Uncharacterized protein LOC550588 (im:7138190), Danio rerio [Q567Z4]

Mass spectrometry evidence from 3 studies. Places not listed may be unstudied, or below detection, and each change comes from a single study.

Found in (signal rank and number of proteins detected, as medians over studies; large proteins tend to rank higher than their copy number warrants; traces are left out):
larval trunk | rank 3400 of 6800 (1 study)
larva | rank 3700 of 6000 (1 study)
embryo | rank 5200 of 7700 (1 study)